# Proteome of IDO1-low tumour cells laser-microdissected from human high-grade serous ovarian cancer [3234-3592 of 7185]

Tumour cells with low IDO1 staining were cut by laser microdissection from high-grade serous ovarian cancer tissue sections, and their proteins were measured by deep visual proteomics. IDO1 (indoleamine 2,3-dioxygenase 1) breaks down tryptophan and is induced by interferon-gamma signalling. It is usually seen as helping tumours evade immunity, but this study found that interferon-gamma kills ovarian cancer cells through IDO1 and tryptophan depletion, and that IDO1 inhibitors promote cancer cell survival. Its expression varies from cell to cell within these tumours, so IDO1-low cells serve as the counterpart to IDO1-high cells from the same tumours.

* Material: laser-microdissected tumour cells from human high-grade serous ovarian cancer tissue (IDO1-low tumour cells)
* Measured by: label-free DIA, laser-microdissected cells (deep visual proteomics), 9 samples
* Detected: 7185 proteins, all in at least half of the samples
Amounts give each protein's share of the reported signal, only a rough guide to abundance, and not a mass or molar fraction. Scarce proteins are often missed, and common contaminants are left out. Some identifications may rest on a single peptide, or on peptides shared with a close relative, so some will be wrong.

symbol,protein id,amount (ppm),detected in
HIKESHI,Q53FT3,44,9/9
TMTC1,Q8IUR5,44,9/9
PUM3,Q15397,44,9/9
BEND3,Q5T5X7,44,9/9
TMT1B,Q6UX53,44,9/9
TMA16,Q96EY4,44,9/9
EFL1,Q7Z2Z2,44,9/9
NECTIN2,Q92692,44,9/9
NEMF,O60524,44,9/9
OXA1L,Q15070,44,9/9
PIR,O00625,44,9/9
NUFIP2,Q7Z417,44,9/9
KDM5B,Q9UGL1,44,9/9
OTUD7B,Q6GQQ9,44,9/9
AP3D1,O14617,44,9/9
ZMIZ1,Q9ULJ6,44,9/9
NUP43,Q8NFH3,44,9/9
PLS3,P13797,43,9/9
LSG1,Q9H089,43,9/9
TRADD,Q15628,43,9/9
CIR1,Q86X95,43,9/9
DIP2B,Q9P265,43,9/9
NEK7,Q8TDX7,43,9/9
VPS52,Q8N1B4,43,9/9
PTPN12,Q05209,43,9/9
DBR1,Q9UK59,43,9/9
LLGL1,Q15334,43,9/9
ACSL1,P33121,43,9/9
VPS45,Q9NRW7,43,9/9
FADD,Q13158,43,9/9
RB1,P06400,43,9/9
RRAGA,Q7L523,43,9/9
TWF1,Q12792,43,9/9
CLPTM1L,Q96KA5,43,9/9
KDM3A,Q9Y4C1,43,9/9
PARS2,Q7L3T8,43,9/9
LRWD1,Q9UFC0,43,9/9
SLC27A3,Q5K4L6,43,9/9
CLPX,O76031,43,9/9
SURF2,Q15527,43,9/9
POF1B,Q8WVV4,43,9/9
RAB9A,P51151,43,9/9
NT5C2,P49902,43,9/9
DPY19L1,A0A1B0GW05,43,9/9
GPD1L,Q8N335,43,9/9
SLC44A1,Q8WWI5,43,9/9
FBXO45,P0C2W1,43,9/9
SLK,Q9H2G2,43,9/9
SLC39A10,Q9ULF5,43,9/9
TMEM115,Q12893,43,9/9
DLGAP4,Q9Y2H0,43,9/9
SRFBP1,Q8NEF9,43,9/9
CDC23,Q9UJX2,43,9/9
GIT1,Q9Y2X7,43,9/9
NMI,Q13287,43,9/9
QNG1,Q5T6V5,43,9/9
NADK2,Q4G0N4,43,9/9
ATP6V1H,Q9UI12,43,9/9
GRK2,P25098,43,9/9
AIF1L,Q9BQI0,43,9/9
RFX1,P22670,43,9/9
NID2,Q14112,43,8/9
HSF1,Q00613,43,9/9
BAG3,O95817,43,9/9
CD44,P16070,43,9/9
ENDOG,Q14249,43,9/9
TRIP13,Q15645,43,9/9
ADPGK,Q9BRR6,43,9/9
PUDP,Q08623,43,9/9
MRPL53,Q96EL3,43,9/9
RPS19BP1,Q86WX3,43,9/9
TP53I11,O14683,43,9/9
WDR13,Q9H1Z4,43,9/9
CIC,Q96RK0,43,9/9
POM121C,A8CG34,43,7/9
RBFOX2,O43251,43,9/9
PCBD2,Q9H0N5,43,9/9
DHX37,Q8IY37,43,9/9
RTF2,Q9BY42,42,9/9
AGTRAP,Q6RW13,42,9/9
PTGR3,Q8N4Q0,42,8/9
UBE2Z,Q9H832,42,9/9
PRCP,P42785,42,9/9
MRPL22,Q9NWU5,42,9/9
CTSH,P09668,42,9/9
ZNF732/ZNF141/ZNF718/…,B4DXR9,42,7/9
GLDC,P23378,42,7/9
SGSH,P51688,42,9/9
DERPC,P0CG12,42,9/9
APOBEC3F,Q8IUX4,42,9/9
BRD8,Q9H0E9,42,9/9
GNL3L,Q9NVN8,42,9/9
RFX3,P48380,42,9/9
SRPK2,P78362,42,9/9
TMEM214,Q6NUQ4,42,9/9
RAMAC,Q9BTL3,42,9/9
MMP14,P50281,42,9/9
MPHOSPH10,O00566,42,9/9
POLD3,Q15054,42,9/9
GLIPR2,Q9H4G4,42,9/9
SPECC1L,Q69YQ0,42,9/9
PPIL3,Q9H2H8,42,9/9
GOLGA3,Q08378,42,9/9
SLAIN2,Q9P270,42,9/9
PLEKHA7,Q6IQ23,42,9/9
SETD1A,O15047,42,9/9
SLX9,Q9NSI2,42,9/9
SYK,P43405,42,8/9
CHMP2B,Q9UQN3,42,9/9
CXorf38,Q8TB03,42,9/9
RABGAP1,Q9Y3P9,42,9/9
POM121,Q96HA1,42,9/9
ZNF813,Q6ZN06,42,9/9
INTS10,Q9NVR2,42,9/9
GDPD3,Q7L5L3,42,9/9
NF2,P35240,42,8/9
TMEM167A,Q8TBQ9,42,9/9
NTHL1,P78549,42,9/9
BLOC1S3,Q6QNY0,42,9/9
LYAR,Q9NX58,42,9/9
LSM1,O15116,42,9/9
CDCA8,Q53HL2,42,9/9
IGHG4,P01861,42,5/9
DNAJC2,Q99543,42,9/9
ALG1,Q9BT22,42,9/9
SEMA4B,Q9NPR2,42,9/9
C2CD5,Q86YS7,42,9/9
TAF9B,Q9HBM6,42,9/9
EIPR1,Q53HC9,42,9/9
COLEC12,Q5KU26,42,7/9
CCDC47,Q96A33,42,9/9
DTX3L,Q8TDB6,42,9/9
CYB5R2,Q6BCY4,42,9/9
WDR82,Q6UXN9,41,9/9
FGA,P02671,41,9/9
SELENOF,O60613,41,9/9
NSMCE3,Q96MG7,41,9/9
UTP15,Q8TED0,41,9/9
NOL4L,Q96MY1,41,9/9
MRPS15,P82914,41,9/9
UTP20,O75691,41,9/9
CARMIL1,Q5VZK9,41,9/9
PPP3R1,P63098,41,9/9
TRIOBP,Q9H2D6,41,9/9
BRAT1,Q6PJG6,41,9/9
HELZ2,Q9BYK8,41,9/9
CCDC86,Q9H6F5,41,9/9
WT1,P19544,41,9/9
GLTP,Q9NZD2,41,9/9
RNF181,Q9P0P0,41,9/9
PPP1R21,Q6ZMI0,41,9/9
CNOT2,Q9NZN8,41,9/9
TPP2,P29144,41,9/9
CTDP1,Q9Y5B0,41,9/9
GAK,O14976,41,9/9
TRAPPC5,Q8IUR0,41,9/9
ERGIC3,Q9Y282,41,9/9
HSD17B11,Q8NBQ5,41,9/9
SERPINB7,O75635,41,9/9
IMPA2,O14732,41,9/9
STAMBP,O95630,41,9/9
NUMB,P49757,41,9/9
ATRAID,Q6UW56,41,8/9
MRRF,Q96E11,41,9/9
PHF2,O75151,41,9/9
CUSTOS,Q96C57,41,9/9
PCGF2,P35227,41,9/9
SDR9C7,Q8NEX9,41,9/9
SMARCD1,Q96GM5,41,9/9
NAXD,Q8IW45,41,9/9
SAMD1,Q6SPF0,41,9/9
SNTB1,Q13884,41,9/9
PLCB3,Q01970,41,9/9
WAPL,Q7Z5K2,40,9/9
TRMT61A,Q96FX7,40,9/9
ELF1,P32519,40,9/9
NDUFB7,P17568,40,9/9
ROCK1,Q13464,40,9/9
DRG2,P55039,40,9/9
CHCHD6,Q9BRQ6,40,8/9
TPX2,Q9ULW0,40,9/9
ALDH16A1,Q8IZ83,40,9/9
OCIAD2,Q56VL3,40,9/9
NME7,Q9Y5B8,40,9/9
TRAPPC6B,Q86SZ2,40,8/9
FAM120B,Q96EK7,40,9/9
MATN2,O00339,40,9/9
SMPD4,Q9NXE4,40,9/9
MAN2C1,Q9NTJ4,40,9/9
AP1M1,Q9BXS5,40,9/9
TCEAL5/TCEAL3,Q5H9L2,40,9/9
RYR3,Q15413,40,9/9
ACSS2,Q9NR19,40,9/9
TONSL,Q96HA7,40,9/9
SCRN2,Q96FV2,40,8/9
KCNJ10,P78508,40,8/9
CPQ,Q9Y646,40,9/9
MRPL28,Q13084,40,8/9
TFB2M,Q9H5Q4,40,9/9
PKP1,Q13835,40,9/9
DIP2A,Q14689,40,9/9
SBNO1,A3KN83,40,9/9
RAB4A,P20338,40,9/9
METTL16,Q86W50,40,9/9
DCAF1,Q9Y4B6,40,9/9
CROCC,Q5TZA2,40,9/9
SPDL1,Q96EA4,40,7/9
DCTN4,Q9UJW0,40,9/9
TMEM87A,Q8NBN3,40,9/9
COL14A1,Q05707,40,9/9
IGKV4-1,P06312,40,9/9
SLC4A10,Q6U841,40,9/9
PTGFRN,Q9P2B2,40,9/9
RAB25,P57735,40,8/9
ASB6,Q9NWX5,40,9/9
SMAD4,Q13485,40,9/9
ADCK2,Q7Z695,40,9/9
NOL8,Q76FK4,40,9/9
CHRAC1,Q9NRG0,40,9/9
BUD23,O43709,40,9/9
PIGR,P01833,40,9/9
TM9SF3,Q9HD45,40,9/9
CC2D1B,Q5T0F9,40,9/9
ZC3H13,Q5T200,40,9/9
RRP15,Q9Y3B9,40,9/9
USP8,P40818,40,9/9
BAG5,Q9UL15,40,9/9
TNPO2,O14787,40,9/9
IFIT1,P09914,40,9/9
ALDH3B1,P43353,40,7/9
GIPC1,O14908,40,9/9
CHDH,Q8NE62,40,9/9
VPS18,Q9P253,40,9/9
RBCK1,Q9BYM8,40,9/9
POLE3,Q9NRF9,40,9/9
YTHDF3,Q7Z739,40,9/9
EXOSC9,Q06265,40,9/9
ALOXE3,Q9BYJ1,39,9/9
STX4,Q12846,39,9/9
PRIM2,P49643,39,9/9
PPP6C,O00743,39,9/9
ORC2,Q13416,39,9/9
GGA1,Q9UJY5,39,9/9
OPTN,Q96CV9,39,9/9
CENPF,P49454,39,9/9
PRUNE1,Q86TP1,39,9/9
BTF3,P20290,39,9/9
DCAF7,P61962,39,9/9
GIMAP4,Q9NUV9,39,8/9
ZNF428,Q96B54,39,9/9
LPCAT1,Q8NF37,39,9/9
RPS6KB2,Q9UBS0,39,9/9
CKMT1A,P12532,39,9/9
EIF4E2,O60573,39,9/9
FN3K,Q9H479,39,9/9
DHX38,Q92620,39,9/9
ST6GALNAC2,Q9UJ37,39,6/9
CENPA,P49450,39,9/9
TP53BP2,Q13625,39,9/9
NGDN,Q8NEJ9,39,9/9
AGO1,Q9UL18,39,9/9
RHBDD1,Q8TEB9,39,9/9
MAGED1,Q9Y5V3,39,8/9
KDM5C,P41229,39,9/9
ICAM1,P05362,39,9/9
TLN2,Q9Y4G6,39,9/9
ARHGEF12,Q9NZN5,39,9/9
MUC16,Q8WXI7,39,9/9
MTM1,Q13496,39,9/9
COA7,Q96BR5,39,9/9
SWAP70,Q9UH65,39,9/9
EXOC2,Q96KP1,39,9/9
GPX7,Q96SL4,39,9/9
DIAPH2,O60879,39,9/9
POTEKP,Q9BYX7,39,9/9
RBM7,Q9Y580,39,9/9
MAPKAPK2,P49137,39,9/9
NFYB,P25208,39,9/9
RPL37A,P61513,39,9/9
SORBS3,O60504,39,8/9
RPAP3,Q9H6T3,39,9/9
MRPS34,P82930,39,9/9
DFFB,O76075,39,9/9
OXCT1,P55809,39,9/9
IKBIP,Q70UQ0,39,9/9
FMC1,Q96HJ9,39,9/9
RBKS,Q9H477,39,9/9
HNMT,P50135,39,9/9
NDUFS5,O43920,39,9/9
DOK1,Q99704,39,9/9
LSM12,Q3MHD2,39,9/9
UQCC3,Q6UW78,39,8/9
DENND2B,P78524,39,8/9
WDR5,P61964,39,9/9
KLF5,Q13887,39,9/9
COG5,Q9UP83,39,9/9
MBD3,O95983,39,9/9
MAP2,P11137,39,8/9
PYCR1,P32322,39,9/9
GABARAP/GABARAPL1,O95166,39,9/9
FUCA2,Q9BTY2,39,9/9
MTOR,P42345,38,9/9
SIRT5,Q9NXA8,38,9/9
PI4KA,P42356,38,9/9
GBP2,P32456,38,8/9
DHX40,Q8IX18,38,9/9
PCF11,O94913,38,9/9
ZNF346,Q9UL40,38,9/9
DEPTOR,Q8TB45,38,9/9
ACSL4,O60488,38,9/9
NCEH1,Q6PIU2,38,9/9
PPP2R5E,Q16537,38,9/9
TWF2,Q6IBS0,38,9/9
GOLPH3,Q9H4A6,38,9/9
BASP1,P80723,38,9/9
RHPN2,Q8IUC4,38,9/9
KNOP1,Q1ED39,38,9/9
ACP2,P11117,38,9/9
KIF1A,Q12756,38,9/9
USP48,Q86UV5,38,9/9
GNG12,Q9UBI6,38,9/9
SPATS2L,Q9NUQ6,38,9/9
EXOC8,Q8IYI6,38,9/9
HPF1,Q9NWY4,38,9/9
HTT,P42858,38,9/9
CASP7,P55210,38,8/9
DCTD,P32321,38,9/9
MRPS18B,Q9Y676,38,9/9
RFC1,P35251,38,9/9
ATN1,P54259,38,9/9
HDAC2,Q92769,38,9/9
TMX2,Q9Y320,38,9/9
TACO1,Q9BSH4,38,9/9
IFT25,Q9Y547,38,9/9
MT-ND5,P03915,38,9/9
EPS15,P42566,38,9/9
WAS,P42768,38,9/9
EP400,Q96L91,38,9/9
SEC24D,O94855,38,8/9
RBPMS,Q93062,38,9/9
ADGB,Q8N7X0,38,9/9
WAC,Q9BTA9,38,9/9
KDSR,Q06136,38,9/9
TCIRG1,Q13488,38,9/9
CWC22,Q9HCG8,38,9/9
MED17,Q9NVC6,38,9/9
IL36G,Q9NZH8,38,9/9
NDUFAF7,Q7L592,38,9/9
ESR1,P03372,38,7/9
MEST,Q5EB52,38,9/9
BAG2,O95816,38,9/9
SPATA20,Q8TB22,38,7/9
GOLM2,Q6P4E1,38,9/9
CYP20A1,Q6UW02,38,9/9
EML1,O00423,38,9/9
GEMIN4,P57678,38,9/9
RRP8,O43159,38,9/9
TBC1D23,Q9NUY8,38,9/9
GATD1,Q8NB37,38,9/9